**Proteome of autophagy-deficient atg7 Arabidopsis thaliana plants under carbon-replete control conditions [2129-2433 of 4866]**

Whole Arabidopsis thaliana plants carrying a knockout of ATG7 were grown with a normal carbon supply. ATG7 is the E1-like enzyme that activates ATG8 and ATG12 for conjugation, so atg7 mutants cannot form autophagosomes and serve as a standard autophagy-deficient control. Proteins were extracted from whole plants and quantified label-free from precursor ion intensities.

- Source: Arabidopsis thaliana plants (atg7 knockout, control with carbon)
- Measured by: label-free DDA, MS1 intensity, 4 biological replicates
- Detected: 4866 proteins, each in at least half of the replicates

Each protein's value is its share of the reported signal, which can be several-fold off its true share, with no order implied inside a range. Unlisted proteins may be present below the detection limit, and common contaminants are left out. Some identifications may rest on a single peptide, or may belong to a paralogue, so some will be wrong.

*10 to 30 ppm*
Probable acyl-activating enzyme 17, peroxisomal (AAE17); Indole-3-acetaldehyde oxidase (AAO1); Acyl-CoA-binding domain-containing protein 4 (ACBP4); Acetyl-CoA acetyltransferase 1 (ACCT1); Acyl-CoA hydrolase 2 (ACH2); Actin-depolymerizing factor 10 (ADF10); Mitochondrial adenine nucleotide transporter ADNT1 (ADNT1); Arogenate dehydratase 3, chloroplastic (ADT3); Alpha-galactosidase 1 (AGAL1); Probable aldo-keto reductase 2 (AGD2); Protein AIG2 A (AIG2A); AIG2-like protein C (AIG2LC); Auxin-induced in root cultures protein 12 (AIR12); AP-2 complex subunit alpha-2 (ALPHAC-AD); THO complex subunit 4C (ALY3); THO complex subunit 4D (ALY4).
Aminopeptidase P2 (APP2); 5'-adenylylsulfate reductase 2, chloroplastic (APR2); ATP-sulfurylase 3, chloroplastic (APS3); Actin-related protein 4 (ARP4); Anthranilate synthase alpha subunit 2, chloroplastic (ASA2); Aspartate aminotransferase, cytoplasmic isozyme 2 (ASP4); Protein ASPARTIC PROTEASE IN GUARD CELL 1 (ASPG1); (thale cress) hypothetical protein (At1g01170); Selenoprotein F (At1g05720); Tropinone reductase homolog At1g07440 (At1g07440); Large ribosomal subunit protein uL29m (At1g07830); Lactoylglutathione lyase (At1g08110); 1-aminocyclopropane-1-carboxylate oxidase 3 (At1g12010); Coiled-coil domain-containing protein (At1g16210); (thale cress) hypothetical protein (At1g21670); SKU5 similar 8 (At1g21850).
(thale cress) hypothetical protein (At1g23440); F5O8.30 protein (At1g23750); At1g24050/T23E23_11 (At1g24050); SIT4 phosphatase-associated family protein (At1g30470); Leucine-rich repeat (LRR) family protein (At1g33590); Uncharacterized protein (At1g33810); Carboxyltransferase Interactor1 (At1g42960); Polypyrimidine tract-binding protein homolog 3 (At1g43190); Uncharacterized protein At1g43690 (At1g43690); AT1G49670.2; stress induced factor 1 (At1g51840); Expressed protein (At1g58270); AT1G60000 protein (At1g60000); calmodulin 4, CALMODULIN 4 (AT1G66410.1); At1g67350 (At1g67350); phosphoglucomutase (alpha-D-glucose-1,6-bisphosphate-dependent) (At1g70820).
Transducin family protein / WD-40 repeat family protein (At1g71840); HISTIDINE BIOSYNTHESIS 6B (AT1G71920.6); Subtilisin Propeptide-Like Inhibitor 1 (At1g71950); At1g77670 (At1g77670); (thale cress) hypothetical protein (At1g78150); NADH dehydrogenase [ubiquinone] iron-sulfur protein 8-A, mitochondrial (At1g79010); Trafficking protein particle complex subunit 2 (At1g80500); Eukaryotic translation initiation factor 4C (At2g04520); AT2G20930 protein (At2g20930); Expressed protein (At2g23120); Probable small nuclear ribonucleoprotein G (At2g23930); Uricase (At2g26230); Expressed protein (At2g30930); NADH dehydrogenase [ubiquinone] 1 alpha subcomplex subunit 13-B (At2g33220); Uncharacterized protein At2g34160 (At2g34160); Translin family protein (At2g37020).
Arginine biosynthesis bifunctional protein ArgJ, chloroplastic (At2g37500); Probable pre-mRNA-splicing factor ATP-dependent RNA helicase DEAH3 (At2g47250); Threonylcarbamoyl-AMP synthase (At3g01920); NAD(P)-binding Rossmann-fold superfamily protein (At3g01980); tRNA (guanine(26)-N(2))-dimethyltransferase 2 (At3g02320); Probable inactive receptor kinase At3g02880 (At3g02880); tetratricopeptide repeat 10 (At3g04710); Epoxide hydrolase 1 (At3g05600); AT3g15090/K15M2_24 (At3g15090); Lectin-like protein At3g16530 (At3g16530); embryo defective 1865 (At3g18390); Calcineurin b subunit (Protein phosphatase 2b regulatory subunit)-like protein (At3g18430); AT3g25550/MWL2_17 (At3g25545); Domain of unknown function (DUF3598) (At3g29185); acid phosphatase (At3g44620); Uncharacterized protein At3g47070 (At3g47070).
Probable proteasome inhibitor (At3g53970); Uncharacterized protein At3g55240 (At3g55240); Enoyl reductase (ER) domain-containing protein (At3g56460); (thale cress) hypothetical protein (At3g59980); Polygalacturonase Clade F 10 (At3g62110); Uncharacterized protein At3g62360 (At3g62360); (thale cress) hypothetical protein (At3g62810); soluble epoxide hydrolase (At4g02340); Thylakoid lumenal 16.5 kDa protein, chloroplastic (At4g02530); Uncharacterized protein AT4g05150 (At4g05150); Ubiquitin-like domain-containing CTD phosphatase (At4g06599); protein phosphatase methylesterase (At4g10050); NSP (nuclear shuttle protein)-interacting GTPase (At4g13350); Probable enoyl-CoA hydratase 2, mitochondrial (At4g16800); Putative MO25-like protein At4g17270 (At4g17270); (thale cress) hypothetical protein (At4g24130).
MACPF domain-containing protein At4g24290 (At4g24290); Probable caffeoyl-CoA O-methyltransferase At4g26220 (At4g26220); Coatomer subunit beta-2 (At4g31490); Relaxation of qH (At4g31530); Probable diphthine methyl ester synthase (At4g31790); PIGMENT DEFECTIVE 334 (At4g32260); farnesol dehydrogenase (At4g33360); Phosphatidylinositol-specific phospholipase C X domain-containing protein (At4g34920); Pantothenate kinase (At4g35360); Phosphoglycerate mutase family protein (At4g38370); FAD synthase (At5g03430); AT5G05480.1; Heparanase-like protein 1 (At5g07830); AT5G08060.1; Isoaspartyl peptidase/L-asparaginase 1 (At5g08100); Proline-tRNA ligase (DUF1680) (At5g12950).
AT5G14540 protein (At5g14540); 2-alkenal reductase [NAD(P)(+)] (At5g17000); TatD related DNase (At5g17570); NADH dehydrogenase [ubiquinone] 1 alpha subcomplex subunit 8-B (At5g18800); (thale cress) hypothetical protein (At5g19140); Uncharacterized GPI-anchored protein At5g19230 (At5g19230); Alpha/beta-Hydrolases superfamily protein (At5g20060); Zinc finger ZPR1-type domain-containing protein (At5g22480); Succinate--CoA ligase [ADP-forming] subunit alpha-2, mitochondrial (At5g23250); At5g24260 (At5g24260); Neurofilament light protein (At5g25070); Probable mitochondrial saccharopine dehydrogenase-like oxidoreductase At5g39410 (At5g39410); oxidation resistance 5 (At5g39590); exocyst subunit exo70 family protein H7 (At5g59730); Uncharacterized protein (At5g64250); Cell wall integrity/stress response component (At5g66090).
Probable protein phosphatase 2C 80 (At5g66720); Reptin, RVB2, RuvBL2, Tip49b (At5g67630); Defensin-like protein 196 (ATTI4); Histone-lysine N-methyltransferase ATXR2 (ATXR2); BAG family molecular chaperone regulator 7 (BAG7); Beta carbonic anhydrase 5, chloroplastic (BCA5); Lipoamide acyltransferase component of branched-chain alpha-keto acid dehydrogenase complex, mitochondrial (BCE2); BEACH domain-containing protein C2 (BCHC2); Probable inactive beta-glucosidase 25 (BGLU25); Brefeldin A-inhibited guanine nucleotide-exchange protein 2 (BIG2); Biotin synthase, mitochondrial (BIO2); Protein BREAST CANCER SUSCEPTIBILITY 2 homolog B (BRCA2B); Zinc finger protein BRUTUS (BTS); Probable beta-D-xylosidase 7 (BXL7); Cycloartenol synthase (CAS1); Casparian strip membrane protein 1 (CASP1).
CBS domain-containing protein CBSX1, chloroplastic (CBSX1); Carotenoid 9,10(9',10')-cleavage dioxygenase 1 (CCD1); Protein CDI (CDI); Class V chitinase (ChiC); Protein CIA1 (CIA1); NADH dehydrogenase [ubiquinone] 1 beta subcomplex subunit 9 (CIB22); Alkaline/neutral invertase CINV2 (CINV2); Chaperone protein ClpD, chloroplastic (CLPD); ATP-dependent Clp protease proteolytic subunit 6, chloroplastic (CLPP6); Probable calcium-binding protein CML14 (CML14); Phosphopantetheine adenylyltransferase (COAD); Cytochrome c oxidase subunit 6a, mitochondrial (COX6A); Calcium-dependent protein kinase 5 (CPK5); Protein CHLORORESPIRATORY REDUCTION 6, chloroplastic (CRR6); Protein CELLULOSE SYNTHASE INTERACTIVE 1 (CSI1); Cold shock domain-containing protein 3 (CSP3).
Citrate synthase 2, peroxisomal (CSY2); Cytochrome c1 2, heme protein, mitochondrial (CYC1-2); Peptidyl-prolyl cis-trans isomerase CYP19-2 (CYP19-2); Cytochrome P450 97B3, chloroplastic (CYP97B3); Delta(3,5)-Delta(2,4)-dienoyl-CoA isomerase, peroxisomal (DCI1); Protein DUF642 L-GALACTONO-1,4-LACTONE-RESPONSIVE GENE 1 (DGR1); Dirigent protein 14 (DIR14); Deoxyuridine 5'-triphosphate nucleotidohydrolase (DUT); Enoyl-CoA delta isomerase 2, peroxisomal (ECI2); Eukaryotic translation initiation factor isoform 4G-2 (EIF(ISO)4G2); Probable ethanolamine kinase (EMB1187); Protein EMBRYO DEFECTIVE 514 (EMB514); Embryogenesis-like protein (EML); Early nodulin-like protein 13 (ENODL13); Clathrin interactor EPSIN 1 (EPSIN1); Oxaloacetate tautomerase FAHD1, mitochondrial (FAHD1).
GEM-like protein 1 (FIP1); Fasciclin-like arabinogalactan protein 9 (FLA9); Fructokinase-like 1, chloroplastic (FLN1); Dihydroneopterin aldolase 2 (FOLB2); Probable galacturonosyltransferase-like 1 (GATL1); GDP-L-fucose synthase 1 (GER1); Indole-3-acetic acid-amido synthetase GH3.15 (GH3.15); Glutathione S-transferase U7 (GSTU7); Fe-S cluster assembly factor HCF101, chloroplastic (HCF101); Homogentisate 1,2-dioxygenase (HGO); HIPL1 protein (HIPL1); Bifunctional phosphatase IMPL2, chloroplastic (HISN7); Probable thiol methyltransferase 2 (HOL3); Indole glucosinolate O-methyltransferase 1 (IGMT1); Importin subunit alpha-3 (IMPA3); Isoamylase 3, chloroplastic (ISA3).
Iron-sulfur cluster assembly protein 1 (ISU1); Jacalin-related lectin 32 (JAL32); 3-ketoacyl-CoA thiolase 5, peroxisomal (KAT5); Very-long-chain 3-oxoacyl-CoA reductase 1 (KCR1); Chlorophyll a-b binding protein 2.4, chloroplastic (LHCB2.4); Cytokinin riboside 5'-monophosphate phosphoribohydrolase LOG8 (LOG8); Probable leucine-rich repeat receptor-like serine/threonine-protein kinase At3g14840 (LRR-RLK); Sm-like protein LSM3A (LSM3A); Sm-like protein LSM4 (LSM4); Sm-like protein LSM5 (LSM5); Protein LHCP TRANSLOCATION DEFECT (LTD); Non-specific lipid transfer protein GPI-anchored 1 (LTPG1); LysM domain-containing GPI-anchored protein 1 (LYM1); LysM domain-containing GPI-anchored protein 2 (LYM2); Protein mago nashi homolog (MAGO); Methionine aminopeptidase 2B (MAP2B).
DNA replication licensing factor MCM7 (MCM7); Methylesterase 7 (MES7); Molybdopterin synthase catalytic subunit (MOCS2); Multiple organellar RNA editing factor 2, chloroplastic (MORF2); Multiple organellar RNA editing factor 9, chloroplastic (MORF9); 5-methyltetrahydropteroyltriglutamate--homocysteine methyltransferase 3, chloroplastic (MS3); WD-40 repeat-containing protein MSI2 (MSI2); Peptide methionine sulfoxide reductase B3 (MSRB3); UDP-N-acetylmuramoyl-L-alanyl-D-glutamate--2,6-diaminopimelate ligase MurE homolog, chloroplastic (MURE); NAD(P)H-quinone oxidoreductase subunit J, chloroplastic (ndhJ); Small ribosomal subunit protein mS77 (rPPR2) (NFD5); NifU-like protein 4, mitochondrial (NIFU4); DNA-directed RNA polymerase I subunit 2 (NRPA2); DNA-directed RNA polymerases II, IV and V subunit 8B (NRPB8B); Thioredoxin reductase 1, mitochondrial (NTR1); Nucleolin 1 (NUCL1).
Nudix hydrolase 16, mitochondrial (NUDT16); Nudix hydrolase 23, chloroplastic (NUDT23); Nuclear pore complex protein NUP50A (NUP50A); Oil body-associated protein 1A (OBAP1A); Outer envelope pore protein 37, chloroplastic (OEP37); Oxysterol-binding protein-related protein 3B (ORP3B); NADP-dependent alkenal double bond reductase P2 (P2); Protein PALE CRESS, chloroplastic (PAC); Phenylalanine ammonia-lyase 2 (PAL2); Phenylalanine ammonia-lyase 4 (PAL4); Phenylcoumaran benzylic ether reductase 1 (PCBER1); Pyruvate decarboxylase 1 (PDC1); Protein disulfide isomerase-like 1-6 (PDIL1-6); Protein disulfide-isomerase 2-3 (PDIL2-3); Peroxidase 12 (PER12); Peroxidase 17 (PER17).
Peroxidase 21 (PER21); Cytochrome b6 (petB); Peroxisomal membrane protein 11D (PEX11D); Peroxisomal membrane protein PEX14 (PEX14); Prefoldin subunit 4 (PFD4); D-3-phosphoglycerate dehydrogenase 2, chloroplastic (PGDH2); Phototropin-1 (PHOT1); Phytochrome B (PHYB); Protochlorophyllide reductase C, chloroplastic (PORC); Proton pump-interactor 1 (PPI1); Proteinaceous RNase P 3 (PRORP3); Pre-mRNA-processing factor 19 homolog 2 (PRP19B); Photosystem I assembly factor PSA3, chloroplastic (PSA3); Glucosidase 2 subunit beta (PSL4); Protein disulfide isomerase pTAC5, chloroplastic (PTAC5); Plant UBX domain-containing protein 8 (PUX8).
Cytochrome b-c1 complex subunit 6-1, mitochondrial (QCR6-1); Quinolinate synthase, chloroplastic (QS); DNA repair RAD52-like protein 2, chloroplastic (RAD52-2); RAN GTPase-activating protein 1 (RANGAP1); Glycine-rich RNA-binding protein 5, mitochondrial (RBG5); Polyadenylate-binding protein RBP47C' (RBP47C'); NEDD8-conjugating enzyme Ubc12 (RCE1); Low-temperature-induced 78 kDa protein (RD29A); Probable galactinol--sucrose galactosyltransferase 2 (RFS2); DEAD-box ATP-dependent RNA helicase 11 (RH11); Heterogeneous nuclear ribonucleoprotein 1 (RNP1); Replication protein A 32 kDa subunit A (RPA2A); Large ribosomal subunit protein uL15x (RPL27AC); Large ribosomal subunit protein eL33x (RPL35AD); Large ribosomal subunit protein eL39z/eL39x (RPL39A); Secretory carrier-associated membrane protein 3 (SCAMP3).
Protein transport protein SEC23 E (SEC23E); Protein SUPPRESSOR OF K(+) TRANSPORT GROWTH DEFECT 1 (SKD1); 24-methylenesterol C-methyltransferase 2 (SMT2); Serine/threonine-protein kinase SRK2B (SRK2B); Thiosulfate sulfurtransferase 18 (STR18); Dolichyl-diphosphooligosaccharide--protein glycosyltransferase subunit STT3A (STT3A); Sucrose synthase 4 (SUS4); Tubulin-folding cofactor A (TFCA); Myrosinase 5 (TGG5); Bifunctional dihydrofolate reductase-thymidylate synthase 1 (THY-1); Aquaporin TIP2-1 (TIP2-1); TIP41-like protein (TIP41L); Mitochondrial import receptor subunit TOM20-3 (TOM20-3); Mitochondrial import receptor subunit TOM9-2 (TOM9-2); Tryptophan synthase alpha chain (TRPA1); Thioredoxin H4 (TRX4).
Tubulin alpha-1 chain (TUBA1); Tubulin beta-1 chain (TUBB1); Ubiquitin-conjugating enzyme E2 30 (UBC30); Cytochrome b-c1 complex subunit Rieske-2, mitochondrial (UCR1-2); Flavonol 3-O-glucosyltransferase UGT71C4 (UGT71C4); UDP-glycosyltransferase 76C2 (UGT76C2); UDP-glycosyltransferase 76C4 (UGT76C4); UDP-glycosyltransferase 85A1 (UGT85A1); Regulator of nonsense transcripts 1 homolog (UPF1); Urease accessory protein G (UREG); Uridine nucleosidase 1 (URH1); Serine/threonine-protein kinase VIK (VIK); Inositol hexakisphosphate and diphosphoinositol-pentakisphosphate kinase VIP1 (VIP1); WD repeat-containing protein VIP3 (VIP3); Single-stranded DNA-binding protein WHY1, chloroplastic (WHY1); Myosin-17 (XI-K).
Xyloglucan endotransglucosylase/hydrolase protein 4 (XTH4).